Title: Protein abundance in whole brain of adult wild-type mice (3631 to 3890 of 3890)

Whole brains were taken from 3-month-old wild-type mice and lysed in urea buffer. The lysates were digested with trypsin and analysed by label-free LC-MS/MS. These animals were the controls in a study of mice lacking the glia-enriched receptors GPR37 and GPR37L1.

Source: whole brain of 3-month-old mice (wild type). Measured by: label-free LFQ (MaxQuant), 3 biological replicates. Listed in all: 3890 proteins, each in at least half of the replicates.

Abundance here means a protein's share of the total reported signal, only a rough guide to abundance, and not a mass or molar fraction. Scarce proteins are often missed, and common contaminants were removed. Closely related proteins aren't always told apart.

Mrpl40, Large ribosomal subunit protein mL40 [Q9Z2Q5]: 3.2 ppm
Tbl1x, F-box-like/WD repeat-containing protein TBL1X [Q9QXE7]: 3.2 ppm
Cab39l, Calcium-binding protein 39-like [Q9DB16]: 3.2 ppm
Zyg11b, Protein zyg-11 homolog B [Q3UFS0]: 3.2 ppm
Gigyf2, GRB10-interacting GYF protein 2 [Q6Y7W8]: 3.2 ppm
Bcl2l1, Bcl-2-like protein 1 [Q64373]: 3.2 ppm
Tor1aip1, Torsin-1A-interacting protein 1 [Q921T2]: 3.2 ppm
Akap8, A-kinase anchor protein 8 [Q9DBR0]: 3.2 ppm
Ubqln4, Ubiquilin-4 [Q99NB8]: 3.1 ppm
Grik3, Glutamate receptor ionotropic, kainate 3 [B1AS29]: 3.1 ppm
Grk6/Grk5, G protein-coupled receptor kinase 6 [O70293]: 3.1 ppm
Phospho1, Phosphoethanolamine/phosphocholine phosphatase [Q8R2H9]: 3.1 ppm
Rab11fip2, Rab11 family-interacting protein 2 [G3XA57]: 3.1 ppm
Fbxo7, F-box only protein 7 [Q3U7U3]: 3.1 ppm
Mob1a/Mob1b, MOB kinase activator 1A [Q921Y0]: 3.1 ppm
Gdpgp1, GDP-D-glucose phosphorylase 1 [Q3TLS3]: 3.1 ppm
Myo1c, Unconventional myosin-Ic [Q9WTI7]: 3.1 ppm
Ago1/Ago3/Ago4, Protein argonaute-1 [Q8CJG1]: 3.1 ppm
U2surp, U2 snRNP-associated SURP motif-containing protein [Q6NV83]: 3.1 ppm
Mettl26, Methyltransferase-like 26 [Q9DCS2]: 3.1 ppm
Ipcef1, Interactor protein for cytohesin exchange factors 1 [Q5DU31]: 3.1 ppm
Mrpl23, Large ribosomal subunit protein uL23m [O35972]: 3.1 ppm
Cherp, Calcium homeostasis endoplasmic reticulum protein [Q8CGZ0]: 3.1 ppm
Ccz1, Vacuolar fusion protein CCZ1 homolog [Q8C1Y8]: 3.1 ppm
Tmcc2, Transmembrane and coiled-coil domains protein 2 [Q80W04]: 3.1 ppm
Gskip, GSK3B-interacting protein [Q8BGR8]: 3 ppm
Dpp7, Dipeptidyl peptidase 2 [Q9ET22]: 3 ppm
Faf1, FAS-associated factor 1 [P54731]: 3 ppm
Ranbp6, Ran-binding protein 6 [Q8BIV3]: 3 ppm
Urm1, Ubiquitin-related modifier 1 [Q9D2P4]: 3 ppm
Atrn, Attractin [Q9WU60]: 3 ppm
Baz1b, Tyrosine-protein kinase BAZ1B [Q9Z277]: 3 ppm
Ttc19, Tetratricopeptide repeat protein 19, mitochondrial [Q8CC21]: 3 ppm
Arhgef10/Arhgef10l, Rho guanine nucleotide exchange factor 10 [Q8C033]: 3 ppm
Cpne7, Copine-7 [Q0VE82]: 3 ppm
Cnot1, CCR4-NOT transcription complex subunit 1 [Q6ZQ08]: 3 ppm
Sos1, Son of sevenless homolog 1 [Q62245]: 3 ppm
Cdh10, Cadherin-10 [P70408]: 3 ppm
Cpd, Carboxypeptidase D [O89001]: 3 ppm
Ap3b1, AP-3 complex subunit beta-1 [Q9Z1T1]: 3 ppm
Ttc38, Tetratricopeptide repeat protein 38 [A3KMP2]: 3 ppm
Myl9, Myosin regulatory light polypeptide 9 [Q9CQ19]: 3 ppm
Xrn2, 5'-3' exoribonuclease 2 [Q9DBR1]: 2.9 ppm
Coq8a, Atypical kinase COQ8A, mitochondrial [Q60936]: 2.9 ppm
Lrrc4c, Leucine-rich repeat-containing protein 4C [Q8C031]: 2.9 ppm
Gpt2, Alanine aminotransferase 2 [Q8BGT5]: 2.9 ppm
Begain, Brain-enriched guanylate kinase-associated protein [Q68EF6]: 2.9 ppm
Trbv21, Protein Trbv21 [A0A0A6YX06]: 2.9 ppm
Eif2b5, Translation initiation factor eIF2B subunit epsilon [Q8CHW4]: 2.9 ppm
Dcaf8, DDB1- and CUL4-associated factor 8 [Q8N7N5]: 2.9 ppm
Npl, N-acetylneuraminate lyase [Q9DCJ9]: 2.9 ppm
Ephb3/Ephb1, Ephrin type-B receptor 3 [P54754]: 2.9 ppm
Snrk, SNF-related serine/threonine-protein kinase [Q8VDU5]: 2.9 ppm
Npy, Pro-neuropeptide Y [P57774]: 2.9 ppm
Galk2, N-acetylgalactosamine kinase [Q68FH4]: 2.8 ppm
Wdr45b, WD repeat domain phosphoinositide-interacting protein 3 [Q9CR39]: 2.8 ppm
Kctd8, BTB/POZ domain-containing protein KCTD8 [Q50H33]: 2.8 ppm
Ralbp1, RalA-binding protein 1 [Q62172]: 2.8 ppm
Carmil3, Capping protein, Arp2/3 and myosin-I linker protein 3 [Q3UFQ8]: 2.8 ppm
Nlrx1, NLR family member X1 [Q3TL44]: 2.8 ppm
Abca1, Phospholipid-transporting ATPase ABCA1 [P41233]: 2.8 ppm
Hars2, Histidine--tRNA ligase, mitochondrial [Q99KK9]: 2.8 ppm
Sypl1, Synaptophysin-like protein 1 [O09117]: 2.8 ppm
Scamp2, Secretory carrier-associated membrane protein 2 [Q9ERN0]: 2.8 ppm
Elmo1, Engulfment and cell motility protein 1 [Q8BPU7]: 2.8 ppm
Mrpl16, Large ribosomal subunit protein uL16m [Q99N93]: 2.8 ppm
Psd2, PH and SEC7 domain-containing protein 2 [Q6P1I6]: 2.8 ppm
Plrg1, Pleiotropic regulator 1 [Q922V4]: 2.7 ppm
Ndc1, Nucleoporin NDC1 [Q8VCB1]: 2.7 ppm
Dock10, Dedicator of cytokinesis protein 10 [Q8BZN6]: 2.7 ppm
Pbx1, Pre-B-cell leukemia transcription factor 1 [P41778]: 2.7 ppm
Camsap1, Calmodulin-regulated spectrin-associated protein 1 [A2AHC3]: 2.7 ppm
Adhfe1, Hydroxyacid-oxoacid transhydrogenase, mitochondrial [Q8R0N6]: 2.7 ppm
Cntn4, Contactin-4 [Q69Z26]: 2.7 ppm
Tubgcp2, Gamma-tubulin complex component 2 [Q921G8]: 2.7 ppm
Ids, Iduronate 2-sulfatase [Q08890]: 2.7 ppm
Nup85, Nuclear pore complex protein Nup85 [Q8R480]: 2.7 ppm
Nup58, Nucleoporin p58/p45 [Q8R332]: 2.7 ppm
Wwox, WW domain-containing oxidoreductase [Q91WL8]: 2.7 ppm
Enox1, Ecto-NOX disulfide-thiol exchanger 1 [Q8BHR2]: 2.7 ppm
Scn8a, Sodium channel protein type 8 subunit alpha [Q9WTU3]: 2.7 ppm
Cdc5l, Cell division cycle 5-like protein [Q6A068]: 2.7 ppm
Fam171b, Protein FAM171B [Q14CH0]: 2.7 ppm
Eppk1, Epiplakin [Q8R0W0]: 2.6 ppm
Adgrb2, Adhesion G protein-coupled receptor B2 [Q8CGM1]: 2.6 ppm
Polr2b, DNA-directed RNA polymerase II subunit RPB2 [Q8CFI7]: 2.6 ppm
Tubgcp3, Gamma-tubulin complex component 3 [P58854]: 2.6 ppm
Cbl, E3 ubiquitin-protein ligase CBL [P22682]: 2.6 ppm
Trappc12, Trafficking protein particle complex subunit 12 [Q8K2L8]: 2.6 ppm
Lifr, Leukemia inhibitory factor receptor [P42703]: 2.6 ppm
Usp47, Ubiquitin carboxyl-terminal hydrolase 47 [Q8BY87]: 2.6 ppm
Pex5, Peroxisomal targeting signal 1 receptor [O09012]: 2.6 ppm
Ankib1, Ankyrin repeat and IBR domain-containing protein 1 [Q6ZPS6]: 2.6 ppm
Flnb, Filamin-B [Q80X90]: 2.6 ppm
Itga6, Integrin alpha-6 [Q61739]: 2.6 ppm
Stk25, Serine/threonine-protein kinase 25 [Q9Z2W1]: 2.5 ppm
Wdr6, tRNA (34-2'-O)-methyltransferase regulator WDR6 [Q99ME2]: 2.5 ppm
Rbsn, Rabenosyn-5 [Q80Y56]: 2.5 ppm
Sqor, Sulfide:quinone oxidoreductase, mitochondrial [Q9R112]: 2.5 ppm
Spcs2, Signal peptidase complex subunit 2 [Q9CYN2]: 2.5 ppm
Tph2, Tryptophan 5-hydroxylase 2 [Q8CGV2]: 2.5 ppm
Pik3cb, Phosphatidylinositol 4,5-bisphosphate 3-kinase catalytic subunit beta isoform [Q8BTI9]: 2.5 ppm
Syap1, Synapse-associated protein 1 [Q9D5V6]: 2.5 ppm
Spast, Spastin [Q9QYY8]: 2.5 ppm
Irf3, Interferon regulatory factor 3 [P70671]: 2.5 ppm
Mterf2, Transcription termination factor 2, mitochondrial [Q8BKY8]: 2.5 ppm
Mrps7, Small ribosomal subunit protein uS7m [Q80X85]: 2.5 ppm
Ark2n, Protein ARK2N [Q8BH50]: 2.5 ppm
Scfd2, Sec1 family domain-containing protein 2 [Q8BTY8]: 2.5 ppm
Castor2, Cytosolic arginine sensor for mTORC1 subunit 2 [Q8CAB8]: 2.5 ppm
Paox, Peroxisomal N(1)-acetyl-spermine/spermidine oxidase [Q8C0L6]: 2.5 ppm
Dis3l2, DIS3-like exonuclease 2 [Q8CI75]: 2.5 ppm
Bud31, Protein BUD31 homolog [Q6PGH1]: 2.4 ppm
Cdc42se2, CDC42 small effector protein 2 [Q8BGH7]: 2.4 ppm
Hemk2, Methyltransferase HEMK2 [Q6SKR2]: 2.4 ppm
Tp53bp1, TP53-binding protein 1 [P70399]: 2.4 ppm
Aftph, Aftiphilin [Q80WT5]: 2.4 ppm
Pi4k2a, Phosphatidylinositol 4-kinase type 2-alpha [Q2TBE6]: 2.4 ppm
Casp3, Caspase-3 [P70677]: 2.4 ppm
Herc4, Probable E3 ubiquitin-protein ligase HERC4 [Q6PAV2]: 2.4 ppm
Crtac1, Cartilage acidic protein 1 [Q8R555]: 2.4 ppm
Bag3, BAG family molecular chaperone regulator 3 [Q9JLV1]: 2.4 ppm
Tenm2, Teneurin-2 [Q9WTS5]: 2.4 ppm
Cstf3, Cleavage stimulation factor subunit 3 [Q99LI7]: 2.4 ppm
Nsdhl, Sterol-4-alpha-carboxylate 3-dehydrogenase, decarboxylating [Q9R1J0]: 2.4 ppm
Lsm5, U6 snRNA-associated Sm-like protein LSm5 [P62322]: 2.4 ppm
Prpf38a, Pre-mRNA-splicing factor 38A [Q4FK66]: 2.4 ppm
Sars2, Serine--tRNA ligase, mitochondrial [Q9JJL8]: 2.4 ppm
Ulk3, Serine/threonine-protein kinase ULK3 [Q3U3Q1]: 2.4 ppm
Sphkap, A-kinase anchor protein SPHKAP [Q6NSW3]: 2.4 ppm
Lrrc8c, Volume-regulated anion channel subunit LRRC8C [Q8R502]: 2.3 ppm
Smc1a, Structural maintenance of chromosomes protein 1A [Q9CU62]: 2.3 ppm
Kif1b, Kinesin-like protein KIF1B [Q60575]: 2.3 ppm
Nudt16, U8 snoRNA-decapping enzyme [Q6P3D0]: 2.3 ppm
Pde12, 2',5'-phosphodiesterase 12 [Q3TIU4]: 2.3 ppm
Dhodh, Dihydroorotate dehydrogenase (quinone), mitochondrial [O35435]: 2.3 ppm
Abtb3, Ankyrin repeat- and BTB/POZ domain-containing protein 3 [Q6GQW0]: 2.3 ppm
Nhlrc2, NHL repeat-containing protein 2 [Q8BZW8]: 2.3 ppm
Zdhhc5, Palmitoyltransferase ZDHHC5 [Q8VDZ4]: 2.3 ppm
Tbc1d23, TBC1 domain family member 23 [Q8K0F1]: 2.3 ppm
Igf1r, Insulin-like growth factor 1 receptor [Q60751]: 2.3 ppm
Cops9, COP9 signalosome complex subunit 9 [Q3U898]: 2.3 ppm
Agt, Angiotensinogen [P11859]: 2.3 ppm
Mars2, Methionine--tRNA ligase, mitochondrial [Q499X9]: 2.3 ppm
Thyn1, Thymocyte nuclear protein 1 [Q91YJ3]: 2.3 ppm
Iqcb1, IQ calmodulin-binding motif-containing protein 1 [Q8BP00]: 2.2 ppm
Unc79, Protein unc-79 homolog [Q0KK59]: 2.2 ppm
Armh3, Armadillo-like helical domain-containing protein 3 [Q6PD19]: 2.2 ppm
Trip12, E3 ubiquitin-protein ligase TRIP12 [G5E870]: 2.2 ppm
Arhgap39, Rho GTPase-activating protein 39 [P59281]: 2.2 ppm
Atp2c1, Calcium-transporting ATPase type 2C member 1 [Q80XR2]: 2.2 ppm
Ptpn4, Tyrosine-protein phosphatase non-receptor type 4 [Q9WU22]: 2.2 ppm
Csad, Cysteine sulfinic acid decarboxylase [Q9DBE0]: 2.2 ppm
Thsd7a, Thrombospondin type-1 domain-containing protein 7A [Q69ZU6]: 2.2 ppm
Mpz, Myelin protein P0 [P27573]: 2.2 ppm
Pdzd8, PDZ domain-containing protein 8 [B9EJ80]: 2.2 ppm
Pars2, Probable proline--tRNA ligase, mitochondrial [Q8CFI5]: 2.2 ppm
Pikfyve, 1-phosphatidylinositol 3-phosphate 5-kinase [Q9Z1T6]: 2.2 ppm
Alpl, Alkaline phosphatase, tissue-nonspecific isozyme [P09242]: 2.2 ppm
Tgfbrap1, Transforming growth factor-beta receptor-associated protein 1 [Q3UR70]: 2.2 ppm
Sltm, SAFB-like transcription modulator [Q8CH25]: 2.2 ppm
D2hgdh, D-2-hydroxyglutarate dehydrogenase, mitochondrial [Q8CIM3]: 2.2 ppm
Slc23a2, Solute carrier family 23 member 2 [Q9EPR4]: 2.2 ppm
Ppp1r12b, Protein phosphatase 1 regulatory subunit 12B [Q8BG95]: 2.2 ppm
Clcn2, Chloride channel protein 2 [Q9R0A1]: 2.2 ppm
Atp8a2, Phospholipid-transporting ATPase IB [P98200]: 2.1 ppm
Itch, E3 ubiquitin-protein ligase Itchy [Q8C863]: 2.1 ppm
Adcy3, Adenylate cyclase type 3 [Q8VHH7]: 2.1 ppm
Ticrr, Treslin [Q8BQ33]: 2.1 ppm
Wdfy1, WD repeat and FYVE domain-containing protein 1 [E9Q4P1]: 2.1 ppm
Enpp5, Ectonucleotide pyrophosphatase/phosphodiesterase family member 5 [Q9EQG7]: 2.1 ppm
Stat1, Signal transducer and activator of transcription 1 [P42225]: 2.1 ppm
Ppp2r2c, Serine/threonine-protein phosphatase 2A 55 kDa regulatory subunit B gamma isoform [Q8BG02]: 2 ppm
Smarce1, SWI/SNF-related matrix-associated actin-dependent regulator of chromatin subfamily E member 1 [O54941]: 2 ppm
Tle4/Tle1, Transducin-like enhancer protein 4 [Q62441]: 2 ppm
Vps8, Vacuolar protein sorting-associated protein 8 homolog [Q0P5W1]: 2 ppm
Rasgef1a, Protein Rasgef1a [E9Q1N6]: 2 ppm
Dkc1, H/ACA ribonucleoprotein complex subunit DKC1 [Q9ESX5]: 2 ppm
Fam151b, Protein FAM151B [D3YUE4]: 2 ppm
Cr1l, Complement component receptor 1-like protein [Q64735]: 2 ppm
Csk, Tyrosine-protein kinase CSK [P41241]: 2 ppm
Xpo4, Exportin-4 [Q9ESJ0]: 2 ppm
Spag1, Sperm-associated antigen 1 [Q80ZX8]: 2 ppm
Phkb, Phosphorylase b kinase regulatory subunit beta [Q7TSH2]: 2 ppm
Herc1, Protein Herc1 [E9PZP8]: 2 ppm
Atg9a, Autophagy-related protein 9A [Q68FE2]: 2 ppm
Cast, Calpastatin [P51125]: 1.9 ppm
Micall1, MICAL-like protein 1 [Q8BGT6]: 1.9 ppm
Golga3, Golgin subfamily A member 3 [P55937]: 1.9 ppm
Qrsl1, Glutamyl-tRNA(Gln) amidotransferase subunit A, mitochondrial [Q9CZN8]: 1.9 ppm
Tia1, Cytotoxic granule associated RNA binding protein TIA1 [P52912]: 1.9 ppm
Cep76, Centrosomal protein of 76 kDa [Q0VEJ0]: 1.9 ppm
Egfr, Epidermal growth factor receptor [Q01279]: 1.9 ppm
Pnkd, Probable thioesterase PNKD [Q69ZP3]: 1.9 ppm
Pja2, E3 ubiquitin-protein ligase Praja-2 [Q80U04]: 1.9 ppm
Sfr1, Swi5-dependent recombination DNA repair protein 1 homolog [Q8BP27]: 1.8 ppm
Pltp, Phospholipid transfer protein [P55065]: 1.8 ppm
Eefsec, Selenocysteine-specific elongation factor [Q9JHW4]: 1.8 ppm
Hook1, Protein Hook homolog 1 [Q8BIL5]: 1.8 ppm
Upf2, Regulator of nonsense transcripts 2 [A2AT37]: 1.8 ppm
Daglb, Diacylglycerol lipase-beta [Q91WC9]: 1.8 ppm
Col6a1, Collagen alpha-1(VI) chain [Q04857]: 1.8 ppm
Gfpt1, Glutamine--fructose-6-phosphate aminotransferase [isomerizing] 1 [P47856]: 1.7 ppm
Meis2/Meis1, Homeobox protein Meis2 [P97367]: 1.7 ppm
Cnot9, CCR4-NOT transcription complex subunit 9 [Q9JKY0]: 1.7 ppm
Rims2, Regulating synaptic membrane exocytosis protein 2 [Q9EQZ7]: 1.7 ppm
Map3k10, Mitogen-activated protein kinase kinase kinase 10 [Q66L42]: 1.7 ppm
Abcg2, Broad substrate specificity ATP-binding cassette transporter ABCG2 [Q7TMS5]: 1.7 ppm
Serpinf2, Alpha-2-antiplasmin [Q61247]: 1.7 ppm
Sec24a, Protein transport protein Sec24A [Q3U2P1]: 1.7 ppm
Gprasp1, G-protein coupled receptor-associated sorting protein 1 [Q5U4C1]: 1.7 ppm
Lysmd1, LysM and putative peptidoglycan-binding domain-containing protein 1 [Q9D0E3]: 1.7 ppm
Ubr1, E3 ubiquitin-protein ligase UBR1 [O70481]: 1.7 ppm
Dennd10, DENN domain-containing protein 10 [Q9D8N2]: 1.7 ppm
Pdzrn4, Protein Pdzrn4 [E9PUZ9]: 1.7 ppm
Heatr5b, HEAT repeat-containing protein 5B [Q8C547]: 1.6 ppm
Crot, Peroxisomal carnitine O-octanoyltransferase [Q9DC50]: 1.6 ppm
Xrcc5, X-ray repair cross-complementing protein 5 [P27641]: 1.6 ppm
Gpc6, Glypican-6 [Q9R087]: 1.6 ppm
Aldh1a2, Retinal dehydrogenase 2 [Q62148]: 1.6 ppm
Usp31, Ubiquitin carboxyl-terminal hydrolase [E9Q6Y8]: 1.6 ppm
Nup98, Nuclear pore complex protein Nup98-Nup96 [Q6PFD9]: 1.6 ppm
Chd5, Chromodomain-helicase-DNA-binding protein 5 [A2A8L1]: 1.6 ppm
Nckap1l, Nck-associated protein 1-like [Q8K1X4]: 1.6 ppm
Vps37a, Vacuolar protein sorting-associated protein 37A [Q8CHS8]: 1.6 ppm
1700066M21Rik, Mitochondrial protein C2orf69 homolog [Q9D9H8]: 1.5 ppm
Trabd, TraB domain-containing protein [Q99JY4]: 1.5 ppm
Ctnnbl1, Beta-catenin-like protein 1 [Q9CWL8]: 1.5 ppm
Utrn, Protein Utrn [E9Q6R7]: 1.5 ppm
Apob, Apolipoprotein B-100 [E9Q414]: 1.5 ppm
Cog2, Conserved oligomeric Golgi complex subunit 2 [Q921L5]: 1.5 ppm
Clcn6, H(+)/Cl(-) exchange transporter 6 [O35454]: 1.4 ppm
Chga, Chromogranin-A [P26339]: 1.4 ppm
Dock1, Dedicator of cytokinesis protein 1 [Q8BUR4]: 1.4 ppm
Numa1, Nuclear mitotic apparatus protein 1 [E9Q7G0]: 1.4 ppm
Saal1, Protein SAAL1 [Q9D2C2]: 1.4 ppm
Dusp28, Dual specificity phosphatase 28 [Q8BTR5]: 1.4 ppm
Nucks1, Nuclear ubiquitous casein and cyclin-dependent kinase substrate 1 [Q80XU3]: 1.4 ppm
Trim33, E3 ubiquitin-protein ligase TRIM33 [Q99PP7]: 1.3 ppm
Dmwd, Dystrophia myotonica WD repeat-containing protein [Q08274]: 1.3 ppm
Ptprg, Receptor-type tyrosine-protein phosphatase gamma [Q05909]: 1.3 ppm
Fam91a1, Protein FAM91A1 [Q3UVG3]: 1.3 ppm
Pacsin3, Protein kinase C and casein kinase II substrate protein 3 [Q99JB8]: 1.3 ppm
Cdc23, Cell division cycle protein 23 homolog [Q8BGZ4]: 1.2 ppm
Cbr2, Carbonyl reductase [NADPH] 2 [P08074]: 1.2 ppm
Pcif1, mRNA (2'-O-methyladenosine-N(6)-)-methyltransferase [P59114]: 1.2 ppm
Meaf6, Chromatin modification-related protein MEAF6 [Q2VPQ9]: 1.2 ppm
Vcam1, Vascular cell adhesion protein 1 [P29533]: 1.2 ppm
Fn1, Fibronectin [P11276]: 1.1 ppm
Mia3, Transport and Golgi organization protein 1 homolog [Q8BI84]: 1.1 ppm
Parp12, Protein mono-ADP-ribosyltransferase PARP12 [Q8BZ20]: 1.1 ppm
Nfix, Nuclear factor 1 X-type [P70257]: 1 ppm
Ppig, Peptidyl-prolyl cis-trans isomerase G [A2AR02]: 1 ppm
Kdm1a, Lysine-specific histone demethylase 1A [Q6ZQ88]: 0.96 ppm
Aig1, Androgen-induced gene 1 protein [Q9D8B1]: 0.86 ppm
Col6a3, Protein Col6a3 [J3QQ16]: 0.79 ppm
Tcf25, Ribosome quality control complex subunit TCF25 [Q8R3L2]: 0.76 ppm
Jcad, Junctional cadherin 5-associated protein [Q5DTX6]: 0.67 ppm
Apc, Adenomatous polyposis coli protein [Q61315]: 0.52 ppm
Cacnb2, Voltage-dependent L-type calcium channel subunit beta-2 [Q8CC27]: 0.21 ppm